## Lesional versus normal-looking skin in human plaque psoriasis

Each psoriasis patient gave two punch biopsies, one from a plaque and one from normal-looking skin at least 6 cm away, so this comparison is made within the same individuals. Psoriatic plaques have a thickened epidermis with rapidly dividing, incompletely differentiated keratinocytes and immune-cell infiltration.

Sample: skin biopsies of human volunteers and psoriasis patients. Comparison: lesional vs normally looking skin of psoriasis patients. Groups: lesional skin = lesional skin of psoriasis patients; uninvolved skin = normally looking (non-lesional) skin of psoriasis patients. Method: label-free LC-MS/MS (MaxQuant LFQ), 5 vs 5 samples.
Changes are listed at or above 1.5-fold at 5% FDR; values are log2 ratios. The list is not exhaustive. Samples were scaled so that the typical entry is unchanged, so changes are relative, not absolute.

Of 890 proteins compared, 92 were higher and 106 lower in “lesional skin” than in “uninvolved skin”.

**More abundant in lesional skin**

| Gene | Protein name | Log2 fold change |
| --- | --- | --- |
| Q5K634 | SCCA2/SCCA1 fusion protein isoform 1 | +4.7 |
| SERPINB3 | Serpin B3 | +4.5 |
| NAMPT | Nicotinamide phosphoribosyltransferase | +3.9 |
| KRT16 | Keratin, type I cytoskeletal 16 | +3.6 |
| FABP5 | Fatty acid-binding protein 5 | +3.5 |
| S100A8 | Protein S100-A8 | +3.3 |
| S100A9 | Protein S100-A9 | +3.3 |
| S100A7 | Protein S100-A7 | +2.9 |
| IVL | Involucrin | +2.8 |
| CRABP2 | Cellular retinoic acid-binding protein 2 | +2.6 |
| TYMP | Thymidine phosphorylase | +2.6 |
| KRT6A | Keratin, type II cytoskeletal 6A | +2.2 |
| EIF3A | Eukaryotic translation initiation factor 3 subunit A | +2.1 |
| EIF4G1 | Eukaryotic translation initiation factor 4 gamma 1 | +1.9 |
| ATP6V1B2 | V-type proton ATPase subunit B, brain isoform | +1.9 |
| CKAP4 | Cytoskeleton-associated protein 4 | +1.7 |
| PSMD2 | 26S proteasome non-ATPase regulatory subunit 2 | +1.7 |
| TGM3 | Protein-glutamine gamma-glutamyltransferase E | +1.7 |
| NAPA | Alpha-soluble NSF attachment protein | +1.7 |
| ARPC1A | Uncharacterized protein | +1.6 |
| TPT1 | Translationally-controlled tumor protein | +1.5 |
| RPN1 | Dolichyl-diphosphooligosaccharide--protein glycosyltransferase subunit 1 | +1.5 |
| GSDMA | Gasdermin-A | +1.5 |
| LAP3 | Cytosol aminopeptidase | +1.5 |
| EIF3C/EIF3CL | Eukaryotic translation initiation factor 3 subunit C | +1.4 |
| DDOST | Dolichyl-diphosphooligosaccharide--protein glycosyltransferase 48 kDa subunit | +1.4 |
| IFI16 | Gamma-interferon-inducible protein 16 | +1.4 |
| EIF4A1 | Eukaryotic initiation factor 4A-I | +1.3 |
| PABPC1 | Polyadenylate-binding protein 1 | +1.2 |
| RPLP2 | Large ribosomal subunit protein P2 | +1.2 |
| RPL35A | Large ribosomal subunit protein eL33 | +1.2 |
| GM2A | Ganglioside GM2 activator | +1.2 |
| LY6D | Lymphocyte antigen 6D | +1.2 |
| SYNCRIP | Heterogeneous nuclear ribonucleoprotein Q | +1.1 |
| RPS17 | Small ribosomal subunit protein eS17 | +1.1 |
| STIP1 | Stress-induced-phosphoprotein 1 | +1.1 |
| CCT8 | T-complex protein 1 subunit theta | +1.1 |
| EIF4A3 | Eukaryotic initiation factor 4A-III | +1.1 |
| NCCRP1 | F-box only protein 50 | +1.1 |
| SERBP1 | SERPINE1 mRNA-binding protein 1 | +1.1 |
| G3BP1 | Ras GTPase-activating protein-binding protein 1 | +1.1 |
| NPEPPS | Puromycin-sensitive aminopeptidase | +1.0 |
| P4HB | Protein disulfide-isomerase | +1.0 |
| PSMA4 | Proteasome subunit alpha type-4 | +1.0 |
| SND1 | Staphylococcal nuclease domain-containing protein 1 | +1.0 |
| CTSB | Cathepsin B | +1.0 |
| CKMT1A | Creatine kinase U-type, mitochondrial | +1.0 |
| ARPC2 | Actin-related protein 2/3 complex subunit 2 | +0.9 |
| PGD | 6-phosphogluconate dehydrogenase, decarboxylating | +0.9 |
| TMED10 | Transmembrane emp24 domain-containing protein 10 | +0.9 |
| RPL3 | Large ribosomal subunit protein uL3 | +0.9 |
| HSD17B4 | Peroxisomal multifunctional enzyme type 2 | +0.9 |
| ALDH7A1 | Alpha-aminoadipic semialdehyde dehydrogenase | +0.9 |
| EEF1D | Elongation factor 1-delta | +0.8 |
| EPRS1 | Bifunctional glutamate/proline--tRNA ligase | +0.8 |
| RPL4 | Large ribosomal subunit protein uL4 | +0.8 |
| PSMD11 | 26S proteasome non-ATPase regulatory subunit 11 | +0.8 |
| EIF2S3/EIF2S3B | Eukaryotic translation initiation factor 2 subunit 3 | +0.8 |
| RPL6 | Large ribosomal subunit protein eL6 | +0.8 |
| RPL18 | Large ribosomal subunit protein eL18 | +0.8 |
| SLC25A5 | ADP/ATP translocase 2 | +0.8 |
| LMNB1 | Lamin-B1 | +0.8 |
| EIF2S1 | Eukaryotic translation initiation factor 2 subunit 1 | +0.8 |
| HNRNPL | Heterogeneous nuclear ribonucleoprotein L | +0.8 |
| RPS23 | Small ribosomal subunit protein uS12 | +0.8 |
| RPL39/RPL39P5 | Large ribosomal subunit protein eL39 | +0.7 |
| EEF1G | Elongation factor 1-gamma | +0.7 |
| BCAP31 | B-cell receptor-associated protein 31 | +0.7 |
| CALML5 | Calmodulin-like protein 5 | +0.7 |
| LCP1 | Plastin-2 | +0.7 |
| CCT2 | T-complex protein 1 subunit beta | +0.7 |
| KHSRP | Far upstream element-binding protein 2 | +0.7 |
| KIF5B | Kinesin-1 heavy chain | +0.7 |
| RPS3 | Small ribosomal subunit protein uS3 | +0.7 |
| RACK1 | Small ribosomal subunit protein RACK1 | +0.7 |
| EIF3L | Eukaryotic translation initiation factor 3 subunit L | +0.7 |
| PPIB | Peptidyl-prolyl cis-trans isomerase B | +0.7 |
| HSP90AB1 | Heat shock protein HSP 90-beta | +0.7 |
| SUB1 | Activated RNA polymerase II transcriptional coactivator p15 | +0.7 |
| KTN1 | Kinectin | +0.7 |
| RPL15 | Large ribosomal subunit protein eL15 | +0.7 |
| RPS7 | Small ribosomal subunit protein eS7 | +0.6 |
| RPL27 | Large ribosomal subunit protein eL27 | +0.6 |
| HNRNPA1 | Heterogeneous nuclear ribonucleoprotein A1 | +0.6 |
| PAFAH1B1 | Platelet-activating factor acetylhydrolase IB subunit beta | +0.6 |
| YBX1 | Y-box-binding protein 1 | +0.6 |
| RPL5 | Large ribosomal subunit protein uL18 | +0.6 |
| PSME2 | Proteasome activator complex subunit 2 | +0.6 |
| PSMC4 | 26S proteasome regulatory subunit 6B | +0.6 |
| CCT4 | T-complex protein 1 subunit delta | +0.6 |
| RAB11B/RAB11A | Ras-related protein Rab-11B | +0.6 |
| TCP1 | T-complex protein 1 subunit alpha | +0.6 |

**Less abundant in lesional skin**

| Gene | Name | Log2 fold change |
| --- | --- | --- |
| KRT77 | Keratin, type II cytoskeletal 1b | -3.0 |
| H2AC11/H2AC12/H2AC18/… | Histone H2A type 1 | -2.3 |
| H2BC4 | Histone H2B type 1-C/E/F/G/I | -2.2 |
| FLG2 | Filaggrin-2 | -2.1 |
| KRT15 | Keratin, type I cytoskeletal 15 | -2.0 |
| TPPP3 | Tubulin polymerization-promoting protein family member 3 | -1.9 |
| AHNAK2 | Protein AHNAK2 | -1.9 |
| CMA1 | Chymase | -1.6 |
| OGN | Mimecan | -1.6 |
| SPTA1 | Spectrin alpha chain, erythrocytic 1 | -1.6 |
| CRIP1 | Cysteine-rich protein 1 | -1.6 |
| KRT19 | Keratin, type I cytoskeletal 19 | -1.5 |
| LUM | Lumican | -1.4 |
| H1-0 | Histone H1.0 | -1.3 |
| BLVRB | Flavin reductase (NADPH) | -1.3 |
| LAMB2 | Laminin subunit beta-2 | -1.3 |
| CKB | Creatine kinase B-type | -1.3 |
| PRELP | Prolargin | -1.3 |
| CAVIN3 | Caveolae-associated protein 3 | -1.2 |
| CFD | Complement factor D | -1.2 |
| ANK1 | Ankyrin-1 | -1.2 |
| HBD | Hemoglobin subunit delta | -1.2 |
| ADH1B | All-trans-retinol dehydrogenase [NAD(+)] ADH1B | -1.2 |
| HBA1 | Hemoglobin subunit alpha | -1.2 |
| DCN | Decorin | -1.2 |
| SNCA | Alpha-synuclein | -1.1 |
| LGALS3 | Galectin-3 | -1.1 |
| CAVIN1 | Caveolae-associated protein 1 | -1.1 |
| COL6A3 | Collagen alpha-3(VI) chain | -1.1 |
| ITGB4 | Integrin beta-4 | -1.1 |
| FBLN1 | Fibulin-1 | -1.1 |
| TPSB2/TPSAB1 | Tryptase beta-2 | -1.1 |
| PRDX2 | Peroxiredoxin-2 | -1.1 |
| KRT1 | Keratin 1 | -1.1 |
| HMGN4 | High mobility group nucleosome-binding domain-containing protein 4 | -1.1 |
| NDRG1 | Protein NDRG1 | -1.1 |
| APOA4 | Apolipoprotein A-IV | -1.1 |
| OLFML3 | Olfactomedin-like protein 3 | -1.1 |
| HSPG2 | Basement membrane-specific heparan sulfate proteoglycan core protein | -1.1 |
| SOD3 | Extracellular superoxide dismutase [Cu-Zn] | -1.1 |
| CAT | Catalase | -1.0 |
| DPYSL3 | Dihydropyrimidinase-related protein 3 | -1.0 |
| COL6A2 | Collagen alpha-2(VI) chain | -1.0 |
| KRT10 | Keratin, type I cytoskeletal 10 | -1.0 |
| APOA2 | Apolipoprotein A-II | -1.0 |
| COL6A1 | Collagen alpha-1(VI) chain | -1.0 |
| GC | Vitamin D-binding protein | -1.0 |
| CRYAB | Alpha-crystallin B chain | -1.0 |
| EHD2 | EH domain-containing protein 2 | -1.0 |
| COL18A1 | Collagen alpha-1(XVIII) chain | -0.9 |
| APOA1 | Apolipoprotein A-I | -0.9 |
| TGFBI | Transforming growth factor-beta-induced protein ig-h3 | -0.9 |
| GSN | Gelsolin | -0.9 |
| H1-4 | Histone H1.4 | -0.9 |
| HBB | Hemoglobin subunit beta | -0.9 |
| VCAN | Versican core protein | -0.9 |
| PKP1 | Plakophilin-1 | -0.9 |
| DSG1 | Desmoglein-1 | -0.9 |
| EPB42 | Protein 4.2 | -0.9 |
| H2BC21/H2BC3/H2BC17/… | Histone H2B type 2-E | -0.9 |
| ALDH1A1 | Aldehyde dehydrogenase 1A1 | -0.9 |
| SPTAN1 | Spectrin alpha chain, non-erythrocytic 1 | -0.9 |
| IGHA1 | Immunoglobulin heavy constant alpha 1 | -0.9 |
| CTSG | Cathepsin G | -0.9 |
| OLFML1 | Olfactomedin-like protein 1 | -0.9 |
| ILK | Scaffold protein ILK | -0.9 |
| CA1 | Carbonic anhydrase 1 | -0.8 |
| SDHA | Succinate dehydrogenase [ubiquinone] flavoprotein subunit, mitochondrial | -0.8 |
| APOE | Apolipoprotein E | -0.8 |
| SLC4A1 | Band 3 anion transport protein | -0.8 |
| SERPINC1 | Antithrombin-III | -0.8 |
| EPB41 | Protein 4.1 | -0.8 |
| DPYSL2 | Dihydropyrimidinase-related protein 2 | -0.8 |
| LMNA | Prelamin-A/C | -0.8 |
| AK3 | GTP:AMP phosphotransferase AK3, mitochondrial | -0.8 |
| CIRBP | Cold-inducible RNA-binding protein | -0.8 |
| TPM1 | Tropomyosin 1 (Alpha), isoform CRA_f | -0.8 |
| H2AC6 | Histone H2A type 1-C | -0.8 |
| AK1 | Adenylate kinase isoenzyme 1 | -0.8 |
| VIM | Vimentin | -0.8 |
| C1S | Complement C1s subcomponent | -0.8 |
| AMBP | Protein AMBP | -0.8 |
| SPTBN1 | Spectrin beta chain, non-erythrocytic 1 | -0.8 |
| Q9UL85 | Myosin-reactive immunoglobulin kappa chain variable region | -0.8 |
| ITIH4 | Inter-alpha-trypsin inhibitor heavy chain H4 | -0.8 |
| DSP | Desmoplakin | -0.7 |
| TTR | Transthyretin | -0.7 |
| H3-7 | Histone H3-7 | -0.7 |
| C6 | Complement component C6 | -0.7 |
| HSPA1B/HSPA1A | Heat shock 70 kDa protein 1B | -0.7 |
| CA2 | Carbonic anhydrase 2 | -0.7 |
| ANXA2/ANXA2P2 | Annexin A2 | -0.7 |
| S100A6 | Protein S100-A6 | -0.7 |
| KRT14 | Keratin, type I cytoskeletal 14 | -0.7 |
| H4C1 | Histone H4 | -0.7 |
| PLEC | Plectin | -0.7 |
| AHNAK | Neuroblast differentiation-associated protein AHNAK | -0.7 |
| ALB | Albumin | -0.7 |
| SEPTIN10 | Septin-10 | -0.7 |
| LGALS7 | Galectin-7 | -0.7 |
| SELENBP1 | Methanethiol oxidase | -0.6 |
| CAV1 | Caveolin-1 | -0.6 |
| LMNB2 | Lamin-B2 | -0.6 |
| SERPING1 | Plasma protease C1 inhibitor | -0.6 |
| GRHPR | Glyoxylate reductase/hydroxypyruvate reductase | -0.6 |
| STOM | Stomatin | -0.6 |

The strongest increases are in SERPINB3/B4, NAMPT, KRT16, FABP5 and the S100A7/A8/A9 antimicrobial proteins, along with interferon-inducible proteins such as IFI16 and TYMP and components of translation and the proteasome. Decreases include dermal proteoglycans (mimecan, lumican, decorin, prolargin), the mast-cell protease chymase and the basal keratin KRT15. Several red-cell proteins (hemoglobin chains, erythrocyte spectrin, ankyrin-1) are also lower, which may reflect differing blood content of the biopsies rather than a change in skin cells.